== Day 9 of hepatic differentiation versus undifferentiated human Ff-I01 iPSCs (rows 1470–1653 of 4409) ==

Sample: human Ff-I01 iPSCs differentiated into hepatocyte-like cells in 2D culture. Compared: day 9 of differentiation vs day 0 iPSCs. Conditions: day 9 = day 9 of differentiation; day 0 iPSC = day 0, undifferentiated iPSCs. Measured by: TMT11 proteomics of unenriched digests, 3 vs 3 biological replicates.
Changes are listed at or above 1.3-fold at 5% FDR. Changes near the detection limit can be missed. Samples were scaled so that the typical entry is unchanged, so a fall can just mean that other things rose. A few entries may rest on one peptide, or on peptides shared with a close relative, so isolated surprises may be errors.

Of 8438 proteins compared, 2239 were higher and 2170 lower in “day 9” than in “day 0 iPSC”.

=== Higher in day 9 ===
Glutathione hydrolase 7 (GGT7) [Q9UJ14]: 2.7x, 3/3 agree, q=0.0004; Forkhead box protein K1 (FOXK1) [P85037]: 2.7x, 3/3 agree, q=0.0003; Transmembrane protein 120B (TMEM120B) [A0PK00]: 2.7x, 3/3 agree, q=0.001; Ankyrin repeat and BTB/POZ domain-containing protein 2 (ABTB2) [Q8N961]: 2.7x, 3/3 agree, q=0.007; IgG receptor FcRn large subunit p51 (FCGRT) [M0R0H0]: 2.7x, 3/3 agree, q=0.003; NAD-dependent protein deacetylase sirtuin-7 (SIRT7) [Q9NRC8]: 2.7x, 3/3 agree, q=0.004; Glypican-4 (GPC4) [O75487]: 2.7x, 3/3 agree, q=0.001; Transmembrane protein 199 (TMEM199) [J3KS81]: 2.7x, 3/3 agree, q=0.0005; Sperm-specific antigen 2 (SSFA2) [E9PHV5]: 2.7x, 3/3 agree, q=0.0008; Prenylcysteine oxidase 1 (PCYOX1) [Q9UHG3]: 2.7x, 3/3 agree, q=0.0003; FYVE, RhoGEF and PH domain-containing protein 6 (FGD6) [Q6ZV73]: 2.7x, 3/3 agree, q=0.002; V-type proton ATPase subunit S1 (ATP6AP1) [Q15904]: 2.7x, 3/3 agree, q=0.0004; Sigma intracellular receptor 2 (TMEM97) [Q5BJF2]: 2.7x, 3/3 agree, q=0.001; Rho GTPase-activating protein 28 (ARHGAP28) [Q9P2N2]: 2.7x, 3/3 agree, q=0.0009; Regulator of microtubule dynamics protein 3 (RMDN3) [Q96TC7]: 2.7x, 3/3 agree, q=0.0003; ADP-ribosylation factor-like protein 8A (ARL8A) [Q96BM9]: 2.7x, 3/3 agree, q=0.0004; Protein FAM83F (FAM83F) [Q8NEG4]: 2.7x, 3/3 agree, q=0.001; Ribosome-binding protein 1 (RRBP1) [Q9P2E9]: 2.7x, 3/3 agree, q=0.0003; Lysine-specific demethylase 6B (KDM6B) [O15054]: 2.6x, 3/3 agree, q=0.002; EH domain-binding protein 1-like protein 1 (EHBP1L1) [Q8N3D4]: 2.6x, 3/3 agree, q=0.004; Histone deacetylase complex subunit SAP30L (SAP30L) [Q9HAJ7]: 2.6x, 3/3 agree, q=0.001.
Transmembrane protein 214 (TMEM214) [Q6NUQ4]: 2.6x, 3/3 agree, q=0.0004; Acyl-CoA 6-desaturase (FADS2) [O95864]: 2.6x, 3/3 agree, q=0.0005; Proline dehydrogenase 1, mitochondrial (PRODH) [O43272]: 2.6x, 3/3 agree, q=0.0004; Adenylate cyclase type 6 (ADCY6) [O43306]: 2.6x, 3/3 agree, q=0.002; Antiviral innate immune response receptor RIG-I (RIGI) [O95786]: 2.6x, 3/3 agree, q=0.002; Pro-cathepsin H (CTSH) [P09668]: 2.6x, 3/3 agree, q=0.005; Sialate O-acetylesterase (SIAE) [Q9HAT2]: 2.6x, 3/3 agree, q=0.009; Beta-hexosaminidase subunit beta (HEXB) [P07686]: 2.6x, 3/3 agree, q=0.003; CSC1-like protein 2 (TMEM63B) [H3BLW6]: 2.6x, 3/3 agree, q=0.0007; Protein-tyrosine sulfotransferase 1 (TPST1) [O60507]: 2.6x, 3/3 agree, q=0.002; Arylsulfatase A (ARSA) [P15289]: 2.6x, 3/3 agree, q=0.004; Phospholipid scramblase 1 (PLSCR1) [C9J7K9]: 2.6x, 3/3 agree, q=0.003; Trefoil factor 1 (TFF1) [P04155]: 2.6x, 3/3 agree, q=0.002; Lipid droplet-regulating VLDL assembly factor AUP1 (AUP1) [Q9Y679]: 2.6x, 3/3 agree, q=0.0006; Microtubule-associated protein 9 (MAP9) [E7ETZ8]: 2.6x, 2/2 agree, q=0.02; REST corepressor 3 (RCOR3) [Q9P2K3]: 2.6x, 3/3 agree, q=0.0003; Galectin-1 (LGALS1) [P09382]: 2.6x, 3/3 agree, q=0.001; BLOC-1-related complex subunit 8 (BORCS8) [Q96FH0]: 2.6x, 3/3 agree, q=0.0007; CD59 glycoprotein (CD59) [E9PNW4]: 2.6x, 3/3 agree, q=0.0003; NKAP domain containing 1 (C11orf57) [E9PQL5]: 2.6x, 3/3 agree, q=0.001; Signal peptidase complex catalytic subunit SEC11 (SEC11A) [H0YNG3]: 2.6x, 3/3 agree, q=0.0004.
Matrix metalloproteinase-15 (MMP15) [P51511]: 2.6x, 3/3 agree, q=0.0004; Lipopolysaccharide-binding protein (LBP) [P18428]: 2.6x, 2/2 agree, q=0.04; Nucleobindin-2 (NUCB2) [E9PKG6]: 2.6x, 3/3 agree, q=0.0003; DnaJ homolog subfamily C member 3 (DNAJC3) [Q13217]: 2.6x, 3/3 agree, q=0.0003; Proline-serine-threonine phosphatase-interacting protein 2 (PSTPIP2) [Q9H939]: 2.6x, 3/3 agree, q=0.002; Uncharacterized protein KIAA2013 (KIAA2013) [Q8IYS2]: 2.6x, 3/3 agree, q=0.0004; Cordon-bleu protein-like 1 (COBLL1) [G8JL86]: 2.6x, 3/3 agree, q=0.002; Tetraspanin (TSPAN9) [B5MD23]: 2.6x, 3/3 agree, q=0.001; Nectin-2 (NECTIN2) [Q92692]: 2.6x, 3/3 agree, q=0.0003; Large ribosomal subunit protein eL37 (RPL37) [P61927]: 2.6x, 3/3 agree, q=0.004; Trinucleotide repeat-containing gene 18 protein (TNRC18) [H9KVB4]: 2.6x, 3/3 agree, q=0.002; UDP-N-acetylhexosamine pyrophosphorylase-like protein 1 (UAP1L1) [Q3KQV9]: 2.6x, 3/3 agree, q=0.006; Beta-1,3-glucosyltransferase (B3GLCT) [Q6Y288]: 2.6x, 3/3 agree, q=0.0006; Cell surface glycoprotein MUC18 (MCAM) [P43121]: 2.6x, 3/3 agree, q=0.0005; E3 ubiquitin-protein ligase synoviolin (SYVN1) [Q86TM6]: 2.6x, 2/2 agree, q=0.007; Patatin-like phospholipase domain-containing protein 6 (PNPLA6) [Q8IY17]: 2.6x, 3/3 agree, q=0.0003; Dynein light chain Tctex-type 3 (DYNLT3) [A6NGJ0]: 2.6x, 3/3 agree, q=0.004; Tissue alpha-L-fucosidase (FUCA1) [P04066]: 2.6x, 3/3 agree, q=0.001; Lysosomal proton-coupled steroid conjugate and bile acid symporter SLC46A3 (SLC46A3) [Q7Z3Q1]: 2.6x, 2/2 agree, q=0.04; Protein sidekick-1 (SDK1) [F8W6X9]: 2.6x, 3/3 agree, q=0.005; UBX domain-containing protein 4 (UBXN4) [Q92575]: 2.6x, 3/3 agree, q=0.0005.
Calnexin (CANX) [P27824]: 2.6x, 3/3 agree, q=0.0005; Trans-Golgi network integral membrane protein 2 (TGOLN2) [O43493]: 2.6x, 3/3 agree, q=0.0005; UDP-N-acetylglucosamine transporter (SLC35A3) [Q9Y2D2]: 2.6x, 2/2 agree, q=0.01; Protein ENTREP3 (ENTREP3) [P81408]: 2.6x, 2/2 agree, q=0.01; DNA polymerase delta subunit 4 (POLD4) [Q9HCU8]: 2.6x, 3/3 agree, q=0.005; Translocon-associated protein subunit delta (SSR4) [P51571]: 2.6x, 3/3 agree, q=0.0003; Beta-1,4-glucuronyltransferase 1 (B4GAT1) [O43505]: 2.6x, 3/3 agree, q=0.003; Neuronal cell adhesion molecule (NRCAM) [C9JYY6]: 2.6x, 3/3 agree, q=0.002; Torsin-1A-interacting protein 1 (TOR1AIP1) [Q5JTV8]: 2.6x, 3/3 agree, q=0.0004; Zinc finger protein 174 (ZNF174) [Q15697]: 2.6x, 3/3 agree, q=0.003; Bax inhibitor 1 (TMBIM6) [P55061]: 2.6x, 3/3 agree, q=0.005; Alpha-1,2-mannosyltransferase ALG9 (ALG9) [Q9H6U8]: 2.6x, 3/3 agree, q=0.0004; Dehydrogenase/reductase SDR family member 1 (DHRS1) [Q96LJ7]: 2.6x, 3/3 agree, q=0.0004; COMM domain-containing protein 2 (COMMD2) [Q86X83]: 2.6x, 3/3 agree, q=0.0006; Anoctamin-6 (ANO6) [Q4KMQ2]: 2.6x, 3/3 agree, q=0.0009; Sorting nexin-14 (SNX14) [Q9Y5W7]: 2.6x, 3/3 agree, q=0.003; Protein SPT2 homolog (SPTY2D1) [Q68D10]: 2.6x, 3/3 agree, q=0.0004; Histone H1.5 (H1-5) [P16401]: 2.6x, 3/3 agree, q=0.004; Doublesex- and mab-3-related transcription factor A1 (DMRTA1) [Q5VZB9]: 2.6x, 3/3 agree, q=0.004; Dual specificity protein phosphatase 9 (DUSP9) [Q99956]: 2.6x, 3/3 agree, q=0.005; Homocysteine-responsive endoplasmic reticulum-resident ubiquitin-like domain member 2 protein (HERPUD2) [Q9BSE4]: 2.6x, 3/3 agree, q=0.0008.
Matrilin-3 (MATN3) [O15232]: 2.6x, 3/3 agree, q=0.008; Organic cation/carnitine transporter 2 (SLC22A5) [O76082]: 2.6x, 3/3 agree, q=0.006; Succinate--CoA ligase [ADP/GDP-forming] subunit alpha, mitochondrial (SUCLG1) [P53597]: 2.6x, 3/3 agree, q=0.0008; Vacuolar ATPase assembly protein VMA22 (VMA22) [Q96NT0]: 2.5x, 3/3 agree, q=0.0005; NPC intracellular cholesterol transporter 1 (NPC1) [O15118]: 2.5x, 3/3 agree, q=0.0008; LysM and putative peptidoglycan-binding domain-containing protein 3 (LYSMD3) [Q7Z3D4]: 2.5x, 3/3 agree, q=0.001; Signal peptide peptidase (HM13) [Q8TCT9]: 2.5x, 3/3 agree, q=0.0004; Prolyl 4-hydroxylase subunit alpha-1 (P4HA1) [P13674]: 2.5x, 3/3 agree, q=0.002.

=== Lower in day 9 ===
Ras-related protein Rab-34 (RAB34) [A8MYQ9]: 2.3x, 3/3 agree, q=0.0008; PCNA-associated factor (KIAA0101) [H0YKX3]: 2.3x, 3/3 agree, q=0.002; GPN-loop GTPase 3 (GPN3) [Q9UHW5]: 2.3x, 3/3 agree, q=0.002; GMP reductase (GMPR2) [H0YMB3]: 2.3x, 3/3 agree, q=0.0005; CXXC motif containing zinc binding protein (CZIB) [Q9NWV4]: 2.3x, 3/3 agree, q=0.001; Serine/threonine-protein kinase ULK3 (ULK3) [Q6PHR2]: 2.3x, 3/3 agree, q=0.003; Lymphoid-specific helicase (HELLS) [Q9NRZ9]: 2.3x, 3/3 agree, q=0.001; Charged multivesicular body protein 2b (CHMP2B) [Q9UQN3]: 2.3x, 3/3 agree, q=0.001; Glyceraldehyde-3-phosphate dehydrogenase (GAPDH) [P04406]: 2.3x, 3/3 agree, q=0.0008; Mitogen-activated protein kinase 9 (MAPK9) [P45984]: 2.3x, 3/3 agree, q=0.003; Steroid receptor RNA activator 1 (SRA1) [Q9HD15]: 2.3x, 3/3 agree, q=0.005; cAMP-dependent protein kinase type II-beta regulatory subunit (PRKAR2B) [P31323]: 2.3x, 3/3 agree, q=0.001; RNA polymerase II-associated protein 3 (RPAP3) [Q9H6T3]: 2.3x, 3/3 agree, q=0.001; Plexin-D1 (PLXND1) [Q9Y4D7]: 2.3x, 3/3 agree, q=0.02; Ankyrin-2 (ANK2) [I6L894]: 2.3x, 3/3 agree, q=0.002; Lactadherin (MFGE8) [F5H7N9]: 2.3x, 3/3 agree, q=0.002; N-alpha-acetyltransferase 15, NatA auxiliary subunit (NAA15) [Q9BXJ9]: 2.3x, 3/3 agree, q=0.002; Carbonic anhydrase 14 (CA14) [Q9ULX7]: 2.3x, 3/3 agree, q=0.005; Serine/threonine-protein phosphatase 2A activator (PTPA) [Q15257]: 2.3x, 3/3 agree, q=0.001; Transcription elongation factor A protein-like 5 (TCEAL5) [Q5H9L2]: 2.3x, 3/3 agree, q=0.009; Cell division cycle 7-related protein kinase (CDC7) [O00311]: 2.3x, 3/3 agree, q=0.005; Midasin (MDN1) [Q9NU22]: 2.3x, 3/3 agree, q=0.0009; Adenine phosphoribosyltransferase (APRT) [P07741]: 2.3x, 3/3 agree, q=0.001; Telomeric repeat-binding factor 1 (TERF1) [P54274]: 2.3x, 3/3 agree, q=0.002; Cancer-related nucleoside-triphosphatase (NTPCR) [Q9BSD7]: 2.3x, 3/3 agree, q=0.0007; Protein CUSTOS (C12orf43) [E7ENF1]: 2.3x, 3/3 agree, q=0.002.
GDP-mannose 4,6 dehydratase (GMDS) [O60547]: 2.3x, 3/3 agree, q=0.001; Profilin-1 (PFN1) [P07737]: 2.3x, 3/3 agree, q=0.002; Ubiquitin carboxyl-terminal hydrolase 4 (USP4) [Q13107]: 2.2x, 3/3 agree, q=0.0009; Condensin-2 complex subunit H2 (NCAPH2) [Q6IBW4]: 2.2x, 3/3 agree, q=0.002; StAR-related lipid transfer protein 4 (STARD4) [D6RIC8]: 2.2x, 3/3 agree, q=0.005; Cytochrome b-c1 complex subunit 10 (UQCR11) [O14957]: 2.2x, 3/3 agree, q=0.002; Exportin-1 (XPO1) [O14980]: 2.2x, 3/3 agree, q=0.001; G-protein coupled receptor-associated sorting protein 2 (GPRASP2) [Q96D09]: 2.2x, 2/2 agree, q=0.01; Protein FAM98A (FAM98A) [Q8NCA5]: 2.2x, 3/3 agree, q=0.001; Ephrin type-A receptor 1 (EPHA1) [P21709]: 2.2x, 3/3 agree, q=0.002; Outer kinetochore KNL1 complex subunit ZWINT (ZWINT) [O95229]: 2.2x, 3/3 agree, q=0.002; Myotrophin (MTPN) [P58546]: 2.2x, 3/3 agree, q=0.001; YTH domain-containing family protein 2 (YTHDF2) [Q9Y5A9]: 2.2x, 3/3 agree, q=0.001; RING finger and CHY zinc finger domain-containing protein 1 (RCHY1) [Q96PM5]: 2.2x, 3/3 agree, q=0.001; Mitochondrial genome maintenance exonuclease 1 (MGME1) [Q9BQP7]: 2.2x, 3/3 agree, q=0.0009; 4'-phosphopantetheine phosphatase (PANK4) [Q9NVE7]: 2.2x, 3/3 agree, q=0.0009; Isoleucine--tRNA ligase, cytoplasmic (IARS1) [P41252]: 2.2x, 3/3 agree, q=0.0009; Electrogenic aspartate/glutamate antiporter SLC25A12, mitochondrial (SLC25A12) [O75746]: 2.2x, 3/3 agree, q=0.002; Tyrosine-protein kinase Lyn (LYN) [P07948]: 2.2x, 3/3 agree, q=0.0007; Amyloid-beta A4 precursor protein-binding family A member 2 (APBA2) [Q99767]: 2.2x, 3/3 agree, q=0.009; Exportin-7 (XPO7) [E9PEN8]: 2.2x, 3/3 agree, q=0.002; Polypyrimidine tract-binding protein 2 (PTBP2) [Q9UKA9]: 2.2x, 3/3 agree, q=0.001; Cytosolic carboxypeptidase 1 (AGTPBP1) [Q9UPW5]: 2.2x, 3/3 agree, q=0.001; Equilibrative nucleoside transporter 1 (SLC29A1) [Q99808]: 2.2x, 3/3 agree, q=0.001; Immunity-related GTPase family Q protein (IRGQ) [Q8WZA9]: 2.2x, 3/3 agree, q=0.002; Cyclin-dependent kinase 1 (CDK1) [P06493]: 2.2x, 3/3 agree, q=0.0008.
Stonin-1 (ALF) [Q53S48]: 2.2x, 3/3 agree, q=0.005; Coiled-coil domain-containing protein 6 (CCDC6) [Q16204]: 2.2x, 3/3 agree, q=0.0008; Rab proteins geranylgeranyltransferase component A 1 (CHM) [B4DRL9]: 2.2x, 3/3 agree, q=0.004; Protein transport protein Sec24D (SEC24D) [O94855]: 2.2x, 3/3 agree, q=0.002; Coiled-coil-helix-coiled-coil-helix domain-containing protein 2 (CHCHD2) [Q9Y6H1]: 2.2x, 3/3 agree, q=0.001; tRNA (cytosine(72)-C(5))-methyltransferase NSUN6 (NSUN6) [Q8TEA1]: 2.2x, 3/3 agree, q=0.001; Xaa-Pro aminopeptidase 1 (XPNPEP1) [Q9NQW7]: 2.2x, 3/3 agree, q=0.001; Focadhesin (FOCAD) [Q5VW36]: 2.2x, 3/3 agree, q=0.001; Maternal embryonic leucine zipper kinase (MELK) [Q14680]: 2.2x, 3/3 agree, q=0.003; Glucose 1,6-bisphosphate synthase (PGM2L1) [Q6PCE3]: 2.2x, 3/3 agree, q=0.001; RWD domain-containing protein 4 (RWDD4) [K4DI92]: 2.2x, 3/3 agree, q=0.002; Rho GTPase-activating protein 4 (ARHGAP4) [E7EQN5]: 2.2x, 3/3 agree, q=0.007; Ras GTPase-activating-like protein IQGAP2 (IQGAP2) [Q13576]: 2.2x, 3/3 agree, q=0.002; Chromosome transmission fidelity protein 8 homolog (CHTF8) [P0CG13]: 2.2x, 3/3 agree, q=0.002; PAN2-PAN3 deadenylation complex catalytic subunit PAN2 (PAN2) [Q504Q3]: 2.2x, 3/3 agree, q=0.002; EH domain-binding protein 1 (EHBP1) [Q8NDI1]: 2.2x, 3/3 agree, q=0.001; Septin-10 (SEPT10) [E7EW69]: 2.2x, 3/3 agree, q=0.0008; Abnormal spindle-like microcephaly-associated protein (ASPM) [Q8IZT6]: 2.2x, 3/3 agree, q=0.01; Thiopurine S-methyltransferase (TPMT) [P51580]: 2.2x, 3/3 agree, q=0.002; Protein mono-ADP-ribosyltransferase PARP14 (PARP14) [Q460N5]: 2.2x, 3/3 agree, q=0.002; tRNA (guanine(6)-N(2))-methyltransferase THUMP3 (THUMPD3) [Q9BV44]: 2.2x, 3/3 agree, q=0.001; Kinetochore protein Spc25 (SPC25) [Q9HBM1]: 2.2x, 3/3 agree, q=0.0009; Calbindin (CALB1) [P05937]: 2.2x, 2/2 agree, q=0.04; Microtubule-associated proteins 1A/1B light chain 3B (MAP1LC3B) [H3BTL1]: 2.2x, 3/3 agree, q=0.001; DNA topoisomerase 2-alpha (TOP2A) [P11388]: 2.2x, 3/3 agree, q=0.003; Laminin subunit beta-2 (LAMB2) [P55268]: 2.2x, 3/3 agree, q=0.001.
Ras-related protein Rab-34, isoform NARR (RAB34) [P0DI83]: 2.2x, 3/3 agree, q=0.02; Programmed cell death protein 5 (PDCD5) [O14737]: 2.2x, 3/3 agree, q=0.001; Clustered mitochondria protein homolog (CLUH) [O75153]: 2.2x, 3/3 agree, q=0.001; Armadillo repeat-containing protein 6 (ARMC6) [Q6NXE6]: 2.2x, 3/3 agree, q=0.003; Protein NDRG3 (NDRG3) [Q9UGV2]: 2.2x, 3/3 agree, q=0.0009; Farnesyl pyrophosphate synthase (FDPS) [P14324]: 2.2x, 3/3 agree, q=0.002; Methylated-DNA--protein-cysteine methyltransferase (MGMT) [P16455]: 2.2x, 3/3 agree, q=0.0008; MMS19 nucleotide excision repair protein homolog (MMS19) [Q96T76]: 2.2x, 3/3 agree, q=0.001; Splicing factor, arginine/serine-rich 19 (SCAF1) [Q9H7N4]: 2.2x, 3/3 agree, q=0.005; Parkinson disease protein 7 (PARK7) [Q99497]: 2.2x, 3/3 agree, q=0.001; Ubiquitin-conjugating enzyme E2 K (UBE2K) [P61086]: 2.2x, 3/3 agree, q=0.001; Kinesin-like protein (KIF3C) [F8WAR6]: 2.2x, 3/3 agree, q=0.01; Peptidyl-prolyl cis-trans isomerase (PPIL3) [H7BZ14]: 2.2x, 3/3 agree, q=0.001; C-Maf-inducing protein (CMIP) [Q8IY22]: 2.2x, 3/3 agree, q=0.002.